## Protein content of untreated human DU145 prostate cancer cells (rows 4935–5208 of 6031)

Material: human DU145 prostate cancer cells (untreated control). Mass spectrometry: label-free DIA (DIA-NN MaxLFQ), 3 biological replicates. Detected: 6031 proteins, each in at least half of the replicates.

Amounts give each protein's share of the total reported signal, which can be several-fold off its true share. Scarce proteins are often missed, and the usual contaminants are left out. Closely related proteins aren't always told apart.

symbol,accession,protein name,abundance (ppm),detected in
PIN4,Q9Y237,Peptidyl-prolyl cis-trans isomerase NIMA-interacting 4,11,3/3
HDAC3,O15379,Histone deacetylase 3,11,3/3
NUDT11/NUDT4,Q96G61,Diphosphoinositol polyphosphate phosphohydrolase 3-beta,11,3/3
HMCES,Q96FZ2,Abasic site processing protein HMCES,11,3/3
WAC,Q9BTA9,WW domain-containing adapter protein with coiled-coil,11,3/3
TNIP1,Q15025,TNFAIP3-interacting protein 1,11,3/3
NAT14,Q8WUY8,Probable N-acetyltransferase 14,11,3/3
SYNM,O15061,Synemin,11,3/3
BTN2A1,Q7KYR7,Butyrophilin subfamily 2 member A1,11,3/3
PLEKHA5,Q9HAU0,Pleckstrin homology domain-containing family A member 5,11,3/3
CBX4,O00257,E3 SUMO-protein ligase CBX4,11,3/3
ARFRP1,Q13795,ADP-ribosylation factor-related protein 1,11,3/3
COQ9,O75208,"Ubiquinone biosynthesis protein COQ9, mitochondrial",11,3/3
KDM4B,O94953,Lysine-specific demethylase 4B,11,3/3
NEFM,P07197,Neurofilament medium polypeptide,11,3/3
ZFYVE19,Q96K21,Abscission/NoCut checkpoint regulator,11,3/3
EPB41L5,Q9HCM4,Band 4.1-like protein 5,11,3/3
AGAP3,Q96P47,"Arf-GAP with GTPase, ANK repeat and PH domain-containing protein 3",11,3/3
IFT74,Q96LB3,Intraflagellar transport protein 74 homolog,11,3/3
BECN1,Q14457,Beclin-1,11,3/3
DIP2A,Q14689,Disco-interacting protein 2 homolog A,11,3/3
NUCKS1,Q9H1E3,Nuclear ubiquitous casein and cyclin-dependent kinase substrate 1,11,3/3
NCOA4,Q13772,Nuclear receptor coactivator 4,11,3/3
CCDC25,Q86WR0,Coiled-coil domain-containing protein 25,11,3/3
CBX8,Q9HC52,Chromobox protein homolog 8,11,3/3
TNKS,O95271,Poly [ADP-ribose] polymerase tankyrase-1,11,3/3
EEFSEC,P57772,Selenocysteine-specific elongation factor,11,3/3
SPC24,Q8NBT2,Kinetochore protein Spc24,10,3/3
SUMO2,P61956,Small ubiquitin-related modifier 2,10,3/3
KAT7,O95251,Histone acetyltransferase KAT7,10,3/3
YEATS2,Q9ULM3,YEATS domain-containing protein 2,10,3/3
TMEM50A,O95807,Transmembrane protein 50A,10,3/3
UNC93B1,Q9H1C4,Protein unc-93 homolog B1,10,3/3
ARHGEF28,Q8N1W1,Rho guanine nucleotide exchange factor 28,10,3/3
METTL5,Q9NRN9,rRNA N(6)-adenosine-methyltransferase METTL5,10,3/3
MED12,Q93074,Mediator of RNA polymerase II transcription subunit 12,10,3/3
PXDN,Q92626,Peroxidasin homolog,10,3/3
R3HDM1,Q15032,R3H domain-containing protein 1,10,3/3
ZBED1,O96006,E3 SUMO-protein ligase ZBED1,10,3/3
MICOS13,Q5XKP0,MICOS complex subunit MIC13,10,3/3
SMG7,Q92540,Nonsense-mediated mRNA decay factor SMG7,10,3/3
CCDC50,Q8IVM0,Coiled-coil domain-containing protein 50,10,3/3
CEP78,Q5JTW2,Centrosomal protein of 78 kDa,10,3/3
MAPK13,O15264,Mitogen-activated protein kinase 13,10,3/3
MTMR1,Q13613,Phosphatidylinositol-3-phosphate phosphatase MTMR1,10,3/3
STEAP1,Q9UHE8,STEAP1 protein,10,2/3
TDRD3,Q9H7E2,Tudor domain-containing protein 3,10,3/3
NCOR1,O75376,Nuclear receptor corepressor 1,10,3/3
TMEM131,Q92545,Transmembrane protein 131,10,3/3
IP6K1,Q92551,Inositol hexakisphosphate kinase 1,10,3/3
ANKS1B,Q7Z6G8,Ankyrin repeat and sterile alpha motif domain-containing protein 1B,10,2/3
STK25,O00506,Serine/threonine-protein kinase 25,10,3/3
TUSC2,O75896,Tumor suppressor candidate 2,10,3/3
FUNDC2,Q9BWH2,FUN14 domain-containing protein 2,10,3/3
PNPLA2,Q96AD5,Patatin-like phospholipase domain-containing protein 2,10,3/3
CDYL,Q9Y232,Chromodomain Y-like protein,10,3/3
CADM4,Q8NFZ8,Cell adhesion molecule 4,10,3/3
LAMTOR2,Q9Y2Q5,Ragulator complex protein LAMTOR2,10,3/3
CCDC97,Q96F63,Coiled-coil domain-containing protein 97,10,3/3
SORT1,Q99523,Sortilin,10,3/3
FASTKD3,Q14CZ7,"FAST kinase domain-containing protein 3, mitochondrial",10,3/3
MYO5C,Q9NQX4,Unconventional myosin-Vc,10,3/3
NFKBIB,Q15653,NF-kappa-B inhibitor beta,10,3/3
RAD54B,Q9Y620,DNA repair and recombination protein RAD54B,10,3/3
PUS7L,Q9H0K6,Pseudouridylate synthase PUS7L,10,3/3
SP1,P08047,Transcription factor Sp1,10,3/3
ISCA1,Q9BUE6,"Iron-sulfur cluster assembly 1 homolog, mitochondrial",10,3/3
DYNLT1,P63172,Dynein light chain Tctex-type 1,10,3/3
SMPDL3B,Q92485,Acid sphingomyelinase-like phosphodiesterase 3b,10,3/3
SNX14,Q9Y5W7,Sorting nexin-14,10,3/3
METTL2B,Q6P1Q9,tRNA N(3)-cytidine methyltransferase METTL2B,10,3/3
GSTCD,Q8NEC7,Glutathione S-transferase C-terminal domain-containing protein,10,3/3
CDK19,Q9BWU1,Cyclin-dependent kinase 19,10,3/3
MAD2L1BP,Q15013,MAD2L1-binding protein,10,3/3
WDR37,Q9Y2I8,WD repeat-containing protein 37,10,3/3
FBXL8,Q96CD0,F-box/LRR-repeat protein 8,10,3/3
CIAO3,Q9H6Q4,Cytosolic iron-sulfur assembly component 3,9.9,3/3
DHX34,Q14147,Probable ATP-dependent RNA helicase DHX34,9.9,3/3
PLEKHG4,Q58EX7,Puratrophin-1,9.9,3/3
WDR45B,Q5MNZ6,WD repeat domain phosphoinositide-interacting protein 3,9.9,3/3
NAAA,Q02083,N-acylethanolamine-hydrolyzing acid amidase,9.9,3/3
HERC5,Q9UII4,E3 ISG15--protein ligase HERC5,9.9,3/3
XPC,Q01831,DNA repair protein complementing XP-C cells,9.9,3/3
RNF220,Q5VTB9,E3 ubiquitin-protein ligase RNF220,9.9,3/3
LAMA3,Q16787,Laminin subunit alpha-3,9.9,3/3
RECQL5,O94762,ATP-dependent DNA helicase Q5,9.8,3/3
TUBGCP6,Q96RT7,Gamma-tubulin complex component 6,9.8,3/3
NSRP1,Q9H0G5,Nuclear speckle splicing regulatory protein 1,9.8,3/3
ERCC4,Q92889,DNA repair endonuclease XPF,9.8,3/3
MED4,Q9NPJ6,Mediator of RNA polymerase II transcription subunit 4,9.8,3/3
KATNB1,Q9BVA0,Katanin p80 WD40 repeat-containing subunit B1,9.8,3/3
RTL8C,A6ZKI3,Retrotransposon Gag-like protein 8C,9.8,3/3
PIP4K2B,P78356,Phosphatidylinositol 5-phosphate 4-kinase type-2 beta,9.8,3/3
SUSD2,Q9UGT4,Sushi domain-containing protein 2,9.8,3/3
PEX5,P50542,Peroxisomal targeting signal 1 receptor,9.7,3/3
HSCB,Q8IWL3,Iron-sulfur cluster co-chaperone protein HscB,9.7,3/3
TCIRG1,Q13488,V-type proton ATPase 116 kDa subunit a 3,9.7,3/3
CLYBL,Q8N0X4,"Citramalyl-CoA lyase, mitochondrial",9.7,2/3
TONSL,Q96HA7,Tonsoku-like protein,9.7,3/3
PDPK1,O15530,3-phosphoinositide-dependent protein kinase 1,9.7,3/3
PDK3,Q15120,"[Pyruvate dehydrogenase (acetyl-transferring)] kinase isozyme 3, mitochondrial",9.7,3/3
ITPR1,Q14643,"Inositol 1,4,5-trisphosphate-gated calcium channel ITPR1",9.7,2/3
SCAF1,Q9H7N4,"Splicing factor, arginine/serine-rich 19",9.7,3/3
NHEJ1,Q9H9Q4,Non-homologous end-joining factor 1,9.7,3/3
CXXC1,Q9P0U4,CXXC-type zinc finger protein 1,9.7,3/3
RINT1,Q6NUQ1,RAD50-interacting protein 1,9.7,3/3
ZFP91,Q96JP5,E3 ubiquitin-protein ligase ZFP91,9.7,3/3
BDH2,Q9BUT1,Dehydrogenase/reductase SDR family member 6,9.7,3/3
ROR1,Q01973,Inactive tyrosine-protein kinase transmembrane receptor ROR1,9.6,3/3
TSC22D2,O75157,TSC22 domain family protein 2,9.6,3/3
AFTPH,Q6ULP2,Aftiphilin,9.6,3/3
APTX,Q7Z2E3,Aprataxin,9.6,2/3
PODXL,O00592,Podocalyxin,9.6,3/3
MAN1A2,O60476,"Mannosyl-oligosaccharide 1,2-alpha-mannosidase IB",9.6,3/3
USP32,Q8NFA0,Ubiquitin carboxyl-terminal hydrolase 32,9.6,3/3
LZTFL1,Q9NQ48,Leucine zipper transcription factor-like protein 1,9.6,3/3
CMTR2,Q8IYT2,Cap-specific mRNA (nucleoside-2'-O-)-methyltransferase 2,9.6,3/3
UCKL1,Q9NWZ5,Uridine-cytidine kinase-like 1,9.6,3/3
DCP1A,Q9NPI6,mRNA-decapping enzyme 1A,9.5,3/3
ABCB8,Q9NUT2,Mitochondrial potassium channel ATP-binding subunit,9.5,3/3
ARB2A,Q8WUF8,Cotranscriptional regulator ARB2A,9.5,2/3
SLC39A10,Q9ULF5,Zinc transporter ZIP10,9.5,3/3
TRUB2,O95900,"Pseudouridylate synthase TRUB2, mitochondrial",9.5,3/3
LRR1,Q96L50,Leucine-rich repeat protein 1,9.5,3/3
KDM1B,Q8NB78,Lysine-specific histone demethylase 2,9.5,3/3
TAF5,Q15542,Transcription initiation factor TFIID subunit 5,9.4,3/3
SIRT5,Q9NXA8,"NAD-dependent protein deacylase sirtuin-5, mitochondrial",9.4,3/3
ASS1,P00966,Argininosuccinate synthase,9.4,3/3
MTCL2,O94964,Microtubule cross-linking factor 2,9.4,3/3
MAPKAP1,Q9BPZ7,Target of rapamycin complex 2 subunit MAPKAP1,9.4,3/3
TRMT61B,Q9BVS5,"tRNA (adenine(58)-N(1))-methyltransferase, mitochondrial",9.4,3/3
CCND1,P24385,G1/S-specific cyclin-D1,9.4,3/3
MARS2,Q96GW9,"Methionine--tRNA ligase, mitochondrial",9.4,3/3
MBLAC2,Q68D91,Acyl-coenzyme A thioesterase MBLAC2,9.4,3/3
PTPRM,P28827,Receptor-type tyrosine-protein phosphatase mu,9.4,3/3
GRN,P28799,Progranulin,9.3,3/3
GRAMD1B,Q3KR37,Protein Aster-B,9.3,3/3
CDS2,O95674,Phosphatidate cytidylyltransferase 2,9.3,3/3
RUSF1,Q96GQ5,RUS family member 1,9.3,3/3
RNF149,Q8NC42,E3 ubiquitin-protein ligase RNF149,9.3,3/3
DSC2,Q02487,Desmocollin-2,9.3,3/3
TAOK2,Q9UL54,Serine/threonine-protein kinase TAO2,9.3,3/3
PIP4P2,Q8N4L2,"Type 2 phosphatidylinositol 4,5-bisphosphate 4-phosphatase",9.3,3/3
YEATS4,O95619,YEATS domain-containing protein 4,9.3,3/3
MT-ND5,P03915,NADH-ubiquinone oxidoreductase chain 5,9.3,3/3
CEP85,Q6P2H3,Centrosomal protein of 85 kDa,9.3,3/3
TIMM9,Q9Y5J7,Mitochondrial import inner membrane translocase subunit Tim9,9.2,3/3
NBEAL2,Q6ZNJ1,Neurobeachin-like protein 2,9.2,2/3
SPG7,Q9UQ90,Mitochondrial inner membrane m-AAA protease component paraplegin,9.2,3/3
LAD1,O00515,Ladinin-1,9.2,3/3
CAAP1,Q9H8G2,Caspase activity and apoptosis inhibitor 1,9.2,3/3
ACAD8,Q9UKU7,"Isobutyryl-CoA dehydrogenase, mitochondrial",9.2,3/3
TTK,P33981,Dual specificity protein kinase TTK,9.2,3/3
RMC1,Q96DM3,Regulator of MON1-CCZ1 complex,9.2,3/3
GDE1,Q9NZC3,Glycerophosphodiester phosphodiesterase 1,9.2,3/3
ALG9,Q9H6U8,"Alpha-1,2-mannosyltransferase ALG9",9.2,3/3
TMEM201,Q5SNT2,Transmembrane protein 201,9.1,3/3
NFKBIA,P25963,NF-kappa-B inhibitor alpha,9.1,3/3
ETS1,P14921,Protein C-ets-1,9.1,3/3
CEBPB,P17676,CCAAT/enhancer-binding protein beta,9.1,3/3
MPHOSPH6,Q99547,M-phase phosphoprotein 6,9.1,3/3
RRP36,Q96EU6,Ribosomal RNA processing protein 36 homolog,9.1,3/3
GTPBP2,Q9BX10,GTP-binding protein 2,9.1,3/3
BORCS6,Q96GS4,BLOC-1-related complex subunit 6,9.1,3/3
PLEK2,Q9NYT0,Pleckstrin-2,9.1,3/3
MZT2B,Q6NZ67,Mitotic-spindle organizing protein 2B,9.1,3/3
DYNC2I2,Q96EX3,Cytoplasmic dynein 2 intermediate chain 2,9.1,3/3
TRAPPC11,Q7Z392,Trafficking protein particle complex subunit 11,9.1,3/3
NFIB,O00712,Nuclear factor 1 B-type,9.1,3/3
ZYG11B,Q9C0D3,Protein zyg-11 homolog B,9.1,3/3
MINK1,Q8N4C8,Misshapen-like kinase 1,9,3/3
BLTP2,Q14667,Bridge-like lipid transfer protein family member 2,9,3/3
SERPINF1,P36955,Pigment epithelium-derived factor,9,3/3
C2CD5,Q86YS7,C2 domain-containing protein 5,9,3/3
C2orf76,Q3KRA6,UPF0538 protein C2orf76,9,3/3
KMT2A,Q03164,Histone-lysine N-methyltransferase 2A,9,3/3
SIN3B,O75182,Paired amphipathic helix protein Sin3b,9,3/3
AHCYL2,Q96HN2,Adenosylhomocysteinase 3,9,3/3
MMAA,Q8IVH4,"Methylmalonic aciduria type A protein, mitochondrial",9,3/3
PLAAT3,P53816,Phospholipase A and acyltransferase 3,9,3/3
ZNF217,O75362,Zinc finger protein 217,9,3/3
SNX18,Q96RF0,Sorting nexin-18,9,3/3
PLSCR3,Q9NRY6,Phospholipid scramblase 3,9,3/3
MOSPD2,Q8NHP6,Motile sperm domain-containing protein 2,9,3/3
TAMM41,Q96BW9,"Phosphatidate cytidylyltransferase, mitochondrial",9,3/3
XRCC3,O43542,DNA repair protein XRCC3,9,3/3
ANKLE2,Q86XL3,Ankyrin repeat and LEM domain-containing protein 2,8.9,3/3
TSR3,Q9UJK0,18S rRNA aminocarboxypropyltransferase,8.9,3/3
SARG,Q9BW04,Specifically androgen-regulated gene protein,8.9,3/3
NLRX1,Q86UT6,NLR family member X1,8.9,3/3
GALNT6,Q8NCL4,Polypeptide N-acetylgalactosaminyltransferase 6,8.9,3/3
AFF4,Q9UHB7,AF4/FMR2 family member 4,8.8,3/3
DLGAP4,Q9Y2H0,Disks large-associated protein 4,8.8,3/3
BRD7,Q9NPI1,Bromodomain-containing protein 7,8.8,3/3
RELCH,Q9P260,RAB11-binding protein RELCH,8.8,3/3
MYO19,Q96H55,Unconventional myosin-XIX,8.8,3/3
SIRT2,Q8IXJ6,NAD-dependent protein deacetylase sirtuin-2,8.8,3/3
SMIM11,P58511,Small integral membrane protein 11,8.8,3/3
RAB6B,Q9NRW1,Ras-related protein Rab-6B,8.8,3/3
BET1L,Q9NYM9,BET1-like protein,8.8,3/3
PEX13,Q92968,Peroxisomal membrane protein PEX13,8.8,3/3
TRAPPC2L,Q9UL33,Trafficking protein particle complex subunit 2-like protein,8.8,2/3
CORO7,P57737,Coronin-7,8.7,3/3
ANTXR1,Q9H6X2,Anthrax toxin receptor 1,8.7,3/3
D2HGDH,Q8N465,"D-2-hydroxyglutarate dehydrogenase, mitochondrial",8.7,3/3
PRRC2B,Q5JSZ5,Protein PRRC2B,8.7,3/3
SLC15A4,Q8N697,Solute carrier family 15 member 4,8.7,3/3
BAG4,O95429,BAG family molecular chaperone regulator 4,8.7,3/3
TMEM63B,Q5T3F8,Mechanosensitive cation channel TMEM63B,8.7,3/3
MAPKAPK3,Q16644,MAP kinase-activated protein kinase 3,8.7,3/3
IPO13,O94829,Importin-13,8.7,3/3
RAMAC,Q9BTL3,RNA guanine-N7 methyltransferase activating subunit,8.6,3/3
TRAPPC9,Q96Q05,Trafficking protein particle complex subunit 9,8.6,3/3
CBX6,O95503,Chromobox protein homolog 6,8.6,3/3
CCDC90B,Q9GZT6,"Coiled-coil domain-containing protein 90B, mitochondrial",8.6,3/3
ANAPC10,Q9UM13,Anaphase-promoting complex subunit 10,8.5,3/3
SRCAP,Q6ZRS2,Helicase SRCAP,8.5,3/3
KCNAB2,Q13303,Voltage-gated potassium channel subunit beta-2,8.5,3/3
TMUB2,Q71RG4,Transmembrane and ubiquitin-like domain-containing protein 2,8.5,3/3
CCDC137,Q6PK04,Coiled-coil domain-containing protein 137,8.5,3/3
ZNF512,Q96ME7,Zinc finger protein 512,8.5,2/3
SENP1,Q9P0U3,Sentrin-specific protease 1,8.5,3/3
LRP10,Q7Z4F1,Low-density lipoprotein receptor-related protein 10,8.5,3/3
FUT8,Q9BYC5,"Alpha-(1,6)-fucosyltransferase",8.5,3/3
GEN1,Q17RS7,Flap endonuclease GEN homolog 1,8.5,3/3
EDRF1,Q3B7T1,Erythroid differentiation-related factor 1,8.5,3/3
MAP3K7,O43318,Mitogen-activated protein kinase kinase kinase 7,8.5,3/3
SNX8,Q9Y5X2,Sorting nexin-8,8.5,3/3
SRR,Q9GZT4,Serine racemase,8.4,3/3
KDM6A,O15550,Lysine-specific demethylase 6A,8.4,3/3
SPINT1,O43278,Kunitz-type protease inhibitor 1,8.4,3/3
TFPI,P10646,Tissue factor pathway inhibitor,8.4,3/3
NAB2,Q15742,NGFI-A-binding protein 2,8.4,3/3
ZC3H13,Q5T200,Zinc finger CCCH domain-containing protein 13,8.4,3/3
CYBC1,Q9BQA9,Cytochrome b-245 chaperone 1,8.4,3/3
MCM10,Q7L590,Protein MCM10 homolog,8.4,3/3
PIK3CB,P42338,"Phosphatidylinositol 4,5-bisphosphate 3-kinase catalytic subunit beta isoform",8.4,3/3
SLC4A4,Q9Y6R1,Electrogenic sodium bicarbonate cotransporter 1,8.4,3/3
POM121C/POM121,A8CG34,Nuclear envelope pore membrane protein POM 121C,8.4,3/3
TTC28,Q96AY4,Tetratricopeptide repeat protein 28,8.4,3/3
KLHL11,Q9NVR0,Kelch-like protein 11,8.4,3/3
TMEM120A,Q9BXJ8,Transmembrane protein 120A,8.3,3/3
PDE3B,Q13370,"cGMP-inhibited 3',5'-cyclic phosphodiesterase 3B",8.3,3/3
SEC61A2,Q9H9S3,Protein transport protein Sec61 subunit alpha isoform 2,8.3,3/3
PKP4,Q99569,Plakophilin-4,8.3,3/3
IBTK,Q9P2D0,Inhibitor of Bruton tyrosine kinase,8.3,3/3
AKTIP,Q9H8T0,AKT-interacting protein,8.3,3/3
SIRT3,Q9NTG7,"NAD-dependent protein deacetylase sirtuin-3, mitochondrial",8.3,3/3
CIC,Q96RK0,Protein capicua homolog,8.3,3/3
AKAP11,Q9UKA4,A-kinase anchor protein 11,8.3,3/3
NAF1,Q96HR8,H/ACA ribonucleoprotein complex non-core subunit NAF1,8.3,3/3
SPIRE1,Q08AE8,Protein spire homolog 1,8.3,3/3
FAT3,Q8TDW7,Protocadherin Fat 3,8.3,2/3
COMMD7,Q86VX2,COMM domain-containing protein 7,8.3,3/3
HERC1,Q15751,Probable E3 ubiquitin-protein ligase HERC1,8.3,3/3
FCF1,Q9Y324,rRNA-processing protein FCF1 homolog,8.3,3/3
EIF1AD,Q8N9N8,Probable RNA-binding protein EIF1AD,8.2,3/3
ZNF592,Q92610,Zinc finger protein 592,8.2,3/3
ATF7IP,Q6VMQ6,Activating transcription factor 7-interacting protein 1,8.2,3/3
ATF2,P15336,Cyclic AMP-dependent transcription factor ATF-2,8.2,3/3
OXNAD1,Q96HP4,Oxidoreductase NAD-binding domain-containing protein 1,8.2,3/3
SLC25A21,Q9BQT8,Mitochondrial 2-oxodicarboxylate carrier,8.2,3/3
PLXNA1,Q9UIW2,Plexin-A1,8.2,3/3
BLOC1S4,Q9NUP1,Biogenesis of lysosome-related organelles complex 1 subunit 4,8.1,3/3
CNOT4,O95628,CCR4-NOT transcription complex subunit 4,8.1,3/3
POLR3F,Q9H1D9,DNA-directed RNA polymerase III subunit RPC6,8.1,3/3
TTC19,Q6DKK2,"Tetratricopeptide repeat protein 19, mitochondrial",8.1,3/3
TMEM68,Q96MH6,DGAT1/2-independent enzyme synthesizing storage lipids,8.1,3/3
CRELD2,Q6UXH1,Protein disulfide isomerase CRELD2,8.1,3/3
TP53I11,O14683,Tumor protein p53-inducible protein 11,8,3/3
DNASE2,O00115,Deoxyribonuclease-2-alpha,8,2/3
R3HCC1L,Q7Z5L2,Coiled-coil domain-containing protein R3HCC1L,8,3/3
PHRF1,Q9P1Y6,PHD and RING finger domain-containing protein 1,8,3/3
CHCHD4,Q8N4Q1,Mitochondrial intermembrane space import and assembly protein 40,8,3/3